Bacteroides thetaiotaomicron fucI L-fucose isomerase

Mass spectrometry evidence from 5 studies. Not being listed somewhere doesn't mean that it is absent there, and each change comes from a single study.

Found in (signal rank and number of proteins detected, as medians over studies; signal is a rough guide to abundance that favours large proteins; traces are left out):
  cultured cells  #760 of 2000 (3 studies, 300 to 1100)
  cultured cells (Bacteroides thetaiotaomicron with Agathobacter rectalis)  #790 of 2000 (1 study)

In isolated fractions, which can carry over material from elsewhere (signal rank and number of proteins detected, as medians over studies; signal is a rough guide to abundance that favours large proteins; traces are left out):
  cultured cells, membranes  #910 of 3200 (1 study)

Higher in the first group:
  egg-white protein vs glucose as sole carbon source, in Bacteroides thetaiotaomicron VPI-5482 cultures in minimal medium: 6-fold (n=3)
  mucin vs glucose as sole carbon source, in Bacteroides thetaiotaomicron VPI-5482 cultures in minimal medium: 33-fold (n=3)
  soy protein vs glucose as sole carbon source, in Bacteroides thetaiotaomicron VPI-5482 cultures in minimal medium: 8.8-fold (n=3)
  yeast protein vs glucose as sole carbon source, in Bacteroides thetaiotaomicron VPI-5482 cultures in minimal medium: 7.2-fold (n=3)

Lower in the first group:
  BT1221 (G6PDH) deletion vs wild type, in whole cells of Bacteroides thetaiotaomicron VPI-5482: 1.7-fold (n=6)